# Nkain1 – Sodium/potassium-transporting ATPase subunit beta-1-interacting protein 1 in Mus musculus

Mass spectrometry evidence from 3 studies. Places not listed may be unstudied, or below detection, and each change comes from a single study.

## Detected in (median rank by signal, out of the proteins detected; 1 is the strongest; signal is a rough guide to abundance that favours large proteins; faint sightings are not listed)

• brain [no. 5700 of 8300 (1 study)]

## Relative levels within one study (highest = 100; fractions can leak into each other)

• fractions of 4T1 cells: small extracellular vesicles 100, blebbisomes 11, motile vesicles 5

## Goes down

• brain of C57BL/6J mice; 4 weeks vs 1 week of age: 3x (n=9)

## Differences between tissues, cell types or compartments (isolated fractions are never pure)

• extracellular vesicles from mouse 4T1 breast cancer cells; MoVes vs small EVs: 18x lower (n=3)